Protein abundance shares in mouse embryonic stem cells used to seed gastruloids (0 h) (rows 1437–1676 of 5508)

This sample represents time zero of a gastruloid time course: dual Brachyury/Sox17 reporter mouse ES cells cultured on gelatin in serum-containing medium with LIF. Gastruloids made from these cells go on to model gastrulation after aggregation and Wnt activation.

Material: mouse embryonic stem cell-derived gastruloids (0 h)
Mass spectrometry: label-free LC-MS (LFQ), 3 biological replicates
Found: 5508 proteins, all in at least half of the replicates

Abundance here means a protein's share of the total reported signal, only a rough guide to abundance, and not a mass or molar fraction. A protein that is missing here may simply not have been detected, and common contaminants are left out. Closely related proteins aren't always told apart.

1437. THUMP domain-containing protein 1 (Thumpd1) [Q99J36]; 98 ppm
1438. AP-1 complex subunit gamma-1 (Ap1g1) [P22892]; 98 ppm
1439. Nucleolar protein 11 (Nol11) [Q8BJW5]; 98 ppm
1440. Hexokinase-1 (Hk1) [P17710]; 98 ppm
1441. SWI/SNF-related matrix-associated actin-dependent regulator of chromatin subfamily E member 1 (Smarce1) [O54941]; 98 ppm
1442. Probable helicase with zinc finger domain (Helz) [Q6DFV5]; 98 ppm
1443. Cadherin-1 (Cdh1) [P09803]; 98 ppm
1444. V-type proton ATPase subunit E 1 (Atp6v1e1) [P50518]; 98 ppm
1445. Cytochrome b-c1 complex subunit 7 (Uqcrb) [Q9D855]; 98 ppm
1446. Cytoplasmic dynein 1 intermediate chain 2 (Dync1i2) [O88487]; 98 ppm
1447. DNA topoisomerase 3-beta-1 (Top3b) [Q9Z321]; 98 ppm
1448. Exopolyphosphatase PRUNE1 (Prune1) [Q8BIW1]; 98 ppm
1449. Ubiquitin domain-containing protein UBFD1 (Ubfd1) [Q78JW9]; 98 ppm
1450. Nucleolar protein 8 (Nol8) [Q3UHX0]; 98 ppm
1451. Fanconi anemia group I protein homolog (Fanci) [Q8K368]; 98 ppm
1452. STE20-like serine/threonine-protein kinase (Slk) [O54988]; 98 ppm
1453. B-TFIID TATA-box binding protein associated factor 1 (Btaf1) [E9QAE3]; 98 ppm
1454. Cytochrome b-c1 complex subunit Rieske, mitochondrial (Uqcrfs1) [Q9CR68]; 97 ppm
1455. Ras-related protein Rab-10 (Rab10) [P61027]; 97 ppm
1456. Endoribonuclease LACTB2 (Lactb2) [Q99KR3]; 97 ppm
1457. V-type proton ATPase subunit C 1 (Atp6v1c1) [Q9Z1G3]; 97 ppm
1458. Cell division cycle protein 23 homolog (Cdc23) [Q8BGZ4]; 97 ppm
1459. Insulin-like growth factor 2 mRNA-binding protein 2 (Igf2bp2) [Q5SF07]; 97 ppm
1460. Periodic tryptophan protein 1 homolog (Pwp1) [Q99LL5]; 97 ppm
1461. Coatomer subunit zeta-1 (Copz1) [P61924]; 96 ppm
1462. GRB10-interacting GYF protein 2 (Gigyf2) [Q6Y7W8]; 96 ppm
1463. DDB1- and CUL4-associated factor 13 (Dcaf13) [Q6PAC3]; 96 ppm
1464. Plakophilin-4 (Pkp4) [Q68FH0]; 96 ppm
1465. Rotatin (Rttn) [Q8R4Y8]; 96 ppm, seen in 2 of 3
1466. Mitochondrial-processing peptidase subunit beta (Pmpcb) [Q9CXT8]; 96 ppm
1467. ATP-dependent zinc metalloprotease YME1L1 (Yme1l1) [O88967]; 96 ppm
1468. Zyxin (Zyx) [Q62523]; 96 ppm
1469. Ataxin-2 (Atxn2) [O70305]; 96 ppm
1470. Protein timeless homolog (Timeless) [Q9R1X4]; 96 ppm
1471. DnaJ homolog subfamily C member 9 (Dnajc9) [Q91WN1]; 95 ppm
1472. Protein misato homolog 1 (Msto1) [Q2YDW2]; 95 ppm
1473. Bromodomain adjacent to zinc finger domain protein 2A (Baz2a) [Q91YE5]; 95 ppm
1474. Kinesin-like protein KIF23 (Kif23) [E9Q5G3]; 95 ppm
1475. Isoleucine--tRNA ligase, mitochondrial (Iars2) [Q8BIJ6]; 95 ppm
1476. Protein MAK16 homolog (Mak16) [Q8BGS0]; 95 ppm
1477. Nucleobindin-1 (Nucb1) [Q02819]; 95 ppm
1478. CLIP-associating protein 1 (Clasp1) [Q80TV8]; 95 ppm
1479. Zinc finger MYM-type protein 2 (Zmym2) [Q9CU65]; 95 ppm
1480. Thymidylate synthase (Tyms) [P07607]; 95 ppm
1481. Emerin (Emd) [O08579]; 95 ppm
1482. Centromere/kinetochore protein zw10 homolog (Zw10) [O54692]; 94 ppm
1483. Ubiquitin-like protein 4A (Ubl4a) [P21126]; 94 ppm
1484. Transcriptional repressor p66-beta (Gatad2b) [Q8VHR5]; 94 ppm
1485. Guanine nucleotide-binding protein-like 3-like protein (Gnl3l) [Q6PGG6]; 94 ppm
1486. Protein kinase C and casein kinase substrate in neurons protein 2 (Pacsin2) [Q9WVE8]; 94 ppm
1487. ATPase inhibitor, mitochondrial (Atp5if1) [O35143]; 94 ppm
1488. Protein phosphatase 1A (Ppm1a) [P49443]; 94 ppm
1489. Peptide chain release factor 1, mitochondrial (Mtrf1) [Q8K126]; 94 ppm
1490. Vacuolar protein-sorting-associated protein 36 (Vps36) [Q91XD6]; 94 ppm
1491. Acireductone dioxygenase (Adi1) [Q99JT9]; 94 ppm
1492. General transcription factor IIE subunit 2 (Gtf2e2) [Q9D902]; 94 ppm
1493. Cysteine and glycine-rich protein 2 (Csrp2) [P97314]; 94 ppm
1494. AP-3 complex subunit delta-1 (Ap3d1) [O54774]; 94 ppm
1495. Translocon-associated protein subunit alpha (Ssr1) [Q9CY50]; 94 ppm
1496. Zinc finger RNA-binding protein (Zfr) [O88532]; 94 ppm
1497. Thioredoxin domain-containing protein 17 (Txndc17) [Q9CQM5]; 94 ppm
1498. Ribonucleoprotein PTB-binding 1 (Raver1) [Q9CW46]; 94 ppm
1499. 5'-nucleotidase domain containing 2 (Nt5dc2) [Q91X76]; 93 ppm
1500. Casein kinase I isoform alpha (Csnk1a1) [Q6PJ87]; 93 ppm
1501. Nischarin (Nisch) [Q80TM9]; 93 ppm
1502. ATP-dependent RNA helicase DDX54 (Ddx54) [Q8K4L0]; 93 ppm
1503. Drebrin (Dbn1) [Q9QXS6]; 93 ppm
1504. Signal transducer and activator of transcription 3 (Stat3) [P42227]; 93 ppm
1505. Alanyl-tRNA editing protein Aarsd1 (Aarsd1) [Q3THG9]; 93 ppm
1506. Dihydropyrimidinase-related protein 1 (Crmp1) [P97427]; 93 ppm
1507. SEC23-interacting protein (Sec23ip) [Q6NZC7]; 93 ppm
1508. Pseudouridylate synthase 7 homolog (Pus7) [Q91VU7]; 93 ppm
1509. Kinesin-like protein KIF20A (Kif20a) [P97329]; 92 ppm
1510. Prolyl 4-hydroxylase subunit alpha-2 (P4ha2) [Q60716]; 92 ppm
1511. PAT complex subunit CCDC47 (Ccdc47) [Q9D024]; 92 ppm
1512. Cleavage stimulation factor subunit 2 (Cstf2) [Q8BIQ5]; 92 ppm
1513. Casein kinase II subunit alpha' (Csnk2a2) [O54833]; 92 ppm
1514. N-alpha-acetyltransferase 10 (Naa10) [Q9QY36]; 92 ppm
1515. Cytoplasmic 60S subunit biogenesis factor ZNF622 (Znf622) [Q91VY9]; 92 ppm
1516. F-box only protein 22 (Fbxo22) [Q78JE5]; 92 ppm
1517. Mannose-6-phosphate isomerase (Mpi) [Q924M7]; 92 ppm
1518. ATP-dependent DNA/RNA helicase DHX36 (Dhx36) [Q8VHK9]; 92 ppm
1519. Glycogen phosphorylase, brain form (Pygb) [Q8CI94]; 92 ppm
1520. Cytochrome c oxidase subunit 6B1 (Cox6b1) [P56391]; 92 ppm
1521. AP-3 complex subunit beta-1 (Ap3b1) [Q9Z1T1]; 92 ppm
1522. Heterogeneous nuclear ribonucleoprotein H3 (Hnrnph3) [D3YWT1]; 92 ppm
1523. NADH dehydrogenase [ubiquinone] 1 alpha subcomplex subunit 9, mitochondrial (Ndufa9) [Q9DC69]; 91 ppm
1524. Amine oxidase [flavin-containing] A (Maoa) [Q64133]; 91 ppm
1525. Reduced expression 2 (Rex2) [Q6NWW4]; 91 ppm
1526. Ribosome biogenesis protein NOP53 (Nop53) [Q8BK35]; 91 ppm
1527. Annexin A1 (Anxa1) [P10107]; 91 ppm
1528. Polymerase delta-interacting protein 3 (Poldip3) [Q8BG81]; 91 ppm
1529. CST complex subunit CTC1 (Ctc1) [Q5SUQ9]; 90 ppm
1530. Adenylate kinase isoenzyme 1 (Ak1) [Q9R0Y5]; 90 ppm
1531. Signal recognition particle subunit SRP54 (Srp54) [P14576]; 90 ppm
1532. Protein FAM98A (Fam98a) [Q3TJZ6]; 90 ppm
1533. General transcription factor IIE subunit 1 (Gtf2e1) [Q9D0D5]; 90 ppm
1534. Aldehyde dehydrogenase family 16 member A1 (Aldh16a1) [Q571I9]; 90 ppm
1535. ATP-dependent Clp protease proteolytic subunit, mitochondrial (Clpp) [O88696]; 90 ppm
1536. Double-strand break repair protein MRE11 (Mre11) [Q61216]; 90 ppm
1537. Ubiquilin-2 (Ubqln2) [Q9QZM0]; 90 ppm
1538. Eukaryotic translation elongation factor 1 epsilon-1 (Eef1e1) [Q9D1M4]; 90 ppm
1539. Mitochondrial import receptor subunit TOM22 homolog (Tomm22) [Q9CPQ3]; 89 ppm
1540. Disks large-associated protein 5 (Dlgap5) [Q8K4R9]; 89 ppm
1541. Serine/threonine-protein kinase VRK1 (Vrk1) [Q80X41]; 89 ppm
1542. Glutathione S-transferase omega-1 (Gsto1) [O09131]; 89 ppm
1543. cAMP-dependent protein kinase type I-alpha regulatory subunit (Prkar1a) [Q9DBC7]; 89 ppm
1544. Integrator complex subunit 4 (Ints4) [Q8CIM8]; 89 ppm
1545. Dynein axonemal assembly factor 10 (Dnaaf10) [Q8BGF3]; 89 ppm
1546. Cleavage and polyadenylation specificity factor subunit 2 (Cpsf2) [O35218]; 89 ppm
1547. Sorting nexin-1 (Snx1) [Q9WV80]; 88 ppm
1548. Nuclear pore complex protein Nup54 (Nup54) [Q8BTS4]; 88 ppm
1549. Exportin-4 (Xpo4) [Q9ESJ0]; 88 ppm
1550. COP9 signalosome complex subunit 7b (Cops7b) [Q8BV13]; 88 ppm
1551. Importin subunit alpha-3 (Kpna4) [O35343]; 88 ppm
1552. Monocarboxylate transporter 1 (Slc16a1) [P53986]; 88 ppm
1553. Long-chain specific acyl-CoA dehydrogenase, mitochondrial (Acadl) [A0A0R4J083]; 88 ppm
1554. Bromodomain-containing protein 2 (Brd2) [Q7JJ13]; 88 ppm
1555. Peptidyl-prolyl cis-trans isomerase FKBP9 (Fkbp9) [Q9Z247]; 88 ppm
1556. RNA polymerase II-associated factor 1 homolog (Paf1) [Q8K2T8]; 88 ppm
1557. Desmoplakin (Dsp) [E9Q557]; 88 ppm
1558. Crk-like protein (Crkl) [P47941]; 88 ppm
1559. NADH dehydrogenase [ubiquinone] 1 alpha subcomplex subunit 10, mitochondrial (Ndufa10) [Q99LC3]; 88 ppm
1560. Inosine triphosphate pyrophosphatase (Itpa) [Q9D892]; 87 ppm
1561. Geranylgeranyl transferase type-2 subunit alpha (Rabggta) [Q9JHK4]; 87 ppm
1562. Protein scribble homolog (Scrib) [Q80U72]; 87 ppm
1563. RNA polymerase II-associated protein 3 (Rpap3) [Q9D706]; 87 ppm
1564. Probable ATP-dependent RNA helicase DDX10 (Ddx10) [Q80Y44]; 87 ppm
1565. Methylosome subunit pICln (Clns1a) [Q61189]; 87 ppm
1566. Signal recognition particle receptor subunit beta (Srprb) [P47758]; 87 ppm
1567. Kinesin-like protein KIF22 (Kif22) [Q3V300]; 87 ppm
1568. COP9 signalosome complex subunit 7a (Cops7a) [Q9CZ04]; 87 ppm
1569. RNA-binding protein 12 (Rbm12) [Q8R4X3]; 86 ppm
1570. Sterol carrier protein 2 (Scp2) [P32020]; 86 ppm
1571. Small nuclear ribonucleoprotein E (Snrpe) [P62305]; 86 ppm
1572. Pirin (Pir) [Q9D711]; 86 ppm
1573. Influenza virus NS1A-binding protein homolog (Ivns1abp) [Q920Q8]; 86 ppm
1574. Nucleoporin SEH1 (Seh1l) [Q8R2U0]; 86 ppm
1575. Mortality factor 4-like protein 1 (Morf4l1) [P60762]; 86 ppm
1576. TIP41-like protein (Tiprl) [Q8BH58]; 86 ppm
1577. Isocitrate dehydrogenase [NAD] subunit gamma 1, mitochondrial (Idh3g) [P70404]; 86 ppm
1578. Anaphase-promoting complex subunit 7 (Anapc7) [Q9WVM3]; 86 ppm
1579. Adapter molecule crk (Crk) [Q64010]; 86 ppm
1580. Zinc finger protein 143 (Znf143) [O70230]; 85 ppm
1581. Ribosomal RNA small subunit methyltransferase NEP1 (Emg1) [O35130]; 85 ppm
1582. URB2 ribosome biogenesis 2 homolog (S. cerevisiae) (Urb2) [E9Q7L1]; 85 ppm
1583. Arginine and glutamate-rich protein 1 (Arglu1) [Q3UL36]; 85 ppm
1584. Fatty acid CoA ligase Acsl3 (Acsl3) [Q9CZW4]; 85 ppm
1585. Glycerol-3-phosphate phosphatase (Pgp) [Q8CHP8]; 85 ppm
1586. Mitochondrial import inner membrane translocase subunit TIM44 (Timm44) [O35857]; 85 ppm
1587. Hepatocyte growth factor-regulated tyrosine kinase substrate (Hgs) [Q99LI8]; 85 ppm
1588. DnaJ homolog subfamily B member 6 (Dnajb6) [O54946]; 85 ppm
1589. NEDD8-conjugating enzyme Ubc12 (Ube2m) [P61082]; 85 ppm
1590. Four and a half LIM domains protein 1 (Fhl1) [P97447]; 85 ppm
1591. Origin recognition complex subunit 1 (Orc1) [Q9Z1N2]; 85 ppm
1592. Vacuolar protein sorting-associated protein 4B (Vps4b) [P46467]; 84 ppm
1593. Glia maturation factor beta (Gmfb) [Q9CQI3]; 84 ppm
1594. V-type proton ATPase subunit H (Atp6v1h) [Q8BVE3]; 84 ppm
1595. Transformation/transcription domain-associated protein (Trrap) [A0A1D5RLL4]; 84 ppm
1596. Protein flightless-1 homolog (Flii) [Q9JJ28]; 84 ppm
1597. Kinesin-like protein (Kif13b) [E9Q4K7]; 84 ppm
1598. Porphobilinogen deaminase (Hmbs) [P22907]; 84 ppm
1599. Set1/Ash2 histone methyltransferase complex subunit ASH2 (Ash2l) [E9PU93]; 84 ppm
1600. Unconventional myosin-Ie (Myo1e) [E9Q634]; 84 ppm
1601. YTH domain-containing family protein 2 (Ythdf2) [Q91YT7]; 84 ppm
1602. Low molecular weight phosphotyrosine protein phosphatase (Acp1) [Q9D358]; 84 ppm
1603. CTP synthase 2 (Ctps2) [P70303]; 84 ppm
1604. BRCA2 and CDKN1A-interacting protein (Bccip) [Q9CWI3]; 84 ppm
1605. Dynamin-like GTPase OPA1, mitochondrial (Opa1) [P58281]; 84 ppm
1606. TBC1 domain family member 13 (Tbc1d13) [Q8R3D1]; 84 ppm
1607. Myosin, light chain 12A, regulatory, non-sarcomeric (Myl12a) [Q6ZWQ9]; 84 ppm
1608. Pre-mRNA-splicing factor SYF1 (Xab2) [Q9DCD2]; 83 ppm
1609. Aminopeptidase B (Rnpep) [Q8VCT3]; 83 ppm
1610. PHD finger-like domain-containing protein 5A (Phf5a) [P83870]; 83 ppm
1611. Rho guanine nucleotide exchange factor 2 (Arhgef2) [Q60875]; 83 ppm
1612. OTU domain-containing protein 4 (Otud4) [B2RRE7]; 83 ppm
1613. Macrophage-capping protein (Capg) [P24452]; 83 ppm
1614. ribose-phosphate diphosphokinase (Prps1l1) [Q8C5R8]; 83 ppm
1615. Nucleolar complex protein 4 homolog (Noc4l) [Q8BHY2]; 83 ppm
1616. 6-phosphogluconolactonase (Pgls) [Q9CQ60]; 83 ppm
1617. tRNA (32-2'-O)-methyltransferase regulator THADA (Thada) [A8C756]; 83 ppm
1618. WD repeat-containing protein 82 (Wdr82) [Q8BFQ4]; 83 ppm
1619. RNA-binding protein 26 (Rbm26) [Q6NZN0]; 83 ppm
1620. BOS complex subunit NOMO1 (Nomo1) [Q6GQT9]; 83 ppm
1621. Protein AATF (Aatf) [Q9JKX4]; 83 ppm
1622. Armadillo repeat-containing protein 10 (Armc10) [Q9D0L7]; 83 ppm
1623. U3 small nucleolar RNA-associated protein 4 homolog (Utp4) [Q8R2N2]; 83 ppm
1624. GTPase-activating protein and VPS9 domain-containing protein 1 (Gapvd1) [Q6PAR5]; 82 ppm
1625. Histone deacetylase 2 (Hdac2) [P70288]; 82 ppm
1626. Integrator complex subunit 3 (Ints3) [Q7TPD0]; 82 ppm
1627. Integrator complex subunit 1 (Ints1) [Q6P4S8]; 82 ppm
1628. WD repeat-containing protein 74 (Wdr74) [Q8VCG3]; 82 ppm
1629. Neuroguidin (Ngdn) [Q9DB96]; 82 ppm
1630. Putative lipid scramblase CLPTM1 (Clptm1) [Q8VBZ3]; 82 ppm
1631. tRNA (guanine(6)-N(2))-methyltransferase THUMP3 (Thumpd3) [P97770]; 82 ppm
1632. Protein FAM50A (Fam50a) [Q9WV03]; 82 ppm
1633. UDP-glucose 6-dehydrogenase (Ugdh) [O70475]; 82 ppm
1634. Protein ERGIC-53 (Lman1) [Q9D0F3]; 82 ppm
1635. Sec1 family domain-containing protein 1 (Scfd1) [Q8BRF7]; 82 ppm
1636. RNA-binding protein PNO1 (Pno1) [Q9CPS7]; 82 ppm
1637. WW domain-binding protein 11 (Wbp11) [Q923D5]; 82 ppm
1638. RNA-binding protein with multiple splicing 2 (Rbpms2) [Q8VC52]; 82 ppm
1639. ATP synthase F(0) complex subunit e, mitochondrial (Atp5me) [Q06185]; 82 ppm
1640. TBC1 domain family member 15 (Tbc1d15) [Q9CXF4]; 82 ppm
1641. 1-phosphatidylinositol 4,5-bisphosphate phosphodiesterase gamma-2 (Plcg2) [Q8CIH5]; 82 ppm
1642. Chromosome-associated kinesin KIF4 (Kif4) [P33174]; 81 ppm
1643. Sodium/potassium-transporting ATPase subunit beta-1 (Atp1b1) [P14094]; 81 ppm
1644. PB1 domain-containing protein (Tfg) [Q9D828]; 81 ppm
1645. Probable RNA-binding protein 19 (Rbm19) [Q8R3C6]; 81 ppm
1646. Serine/arginine-rich splicing factor 9 (Srsf9) [Q9D0B0]; 81 ppm
1647. Synaptobrevin homolog YKT6 (Ykt6) [Q9CQW1]; 81 ppm
1648. Protein Jade-1 (Jade1) [Q6ZPI0]; 81 ppm
1649. Transcription intermediary factor 1-alpha (Trim24) [Q64127]; 81 ppm
1650. DEAH (Asp-Glu-Ala-His) box polypeptide 37 (Dhx37) [Q6NZL1]; 81 ppm
1651. Integrin alpha-6 (Itga6) [Q61739]; 81 ppm
1652. Actin-related protein 2/3 complex subunit 3 (Arpc3) [Q9JM76]; 81 ppm
1653. cAMP-regulated phosphoprotein 19 (Arpp19) [P56212]; 80 ppm
1654. Large ribosomal subunit protein mL65 (Mrps30) [Q9D0G0]; 80 ppm
1655. RNA-binding protein 27 (Rbm27) [Q5SFM8]; 80 ppm
1656. RecQ-mediated genome instability protein 1 (Rmi1) [Q9D4G9]; 80 ppm, seen in 2 of 3
1657. Ectonucleotide pyrophosphatase/phosphodiesterase family member 3 (Enpp3) [Q6DYE8]; 80 ppm
1658. Lysosome-associated membrane glycoprotein 1 (Lamp1) [P11438]; 80 ppm
1659. Flavin reductase (NADPH) (Blvrb) [Q923D2]; 80 ppm
1660. Cleavage stimulation factor subunit 3 (Cstf3) [Q99LI7]; 80 ppm
1661. Platelet-activating factor acetylhydrolase IB subunit alpha1 (Pafah1b3) [Q61205]; 80 ppm
1662. Peroxiredoxin-5, mitochondrial (Prdx5) [P99029]; 80 ppm
1663. Protein-lysine N-trimethyltransferase SMYD5 (Smyd5) [Q3TYX3]; 80 ppm
1664. Inosine-5'-monophosphate dehydrogenase 1 (Impdh1) [P50096]; 80 ppm
1665. Germ cell nuclear acidic protein (Gcna) [A0A1D9BZF0]; 79 ppm
1666. Inner centromere protein (Incenp) [Q9WU62]; 79 ppm
1667. Mitochondrial import inner membrane translocase subunit Tim8 A (Timm8a1) [Q9WVA2]; 79 ppm
1668. Endoplasmic reticulum metallopeptidase 1 (Ermp1) [Q3UVK0]; 79 ppm
1669. Tyrosine-protein phosphatase non-receptor type 2 (Ptpn2) [Q06180]; 79 ppm
1670. YTH domain-containing family protein 1 (Ythdf1) [P59326]; 79 ppm
1671. Kinetochore-associated protein 1 (Kntc1) [Q8C3Y4]; 79 ppm
1672. Large ribosomal subunit protein mL39 (Mrpl39) [Q9JKF7]; 79 ppm
1673. Ubiquitin-protein ligase E3A (Ube3a) [O08759]; 79 ppm
1674. Protein DDI1 homolog 2 (Ddi2) [A2ADY9]; 79 ppm
1675. ATP synthase F(0) complex subunit g, mitochondrial (Atp5mg) [Q9CPQ8]; 79 ppm
1676. Protein unc-45 homolog A (Unc45a) [Q99KD5]; 79 ppm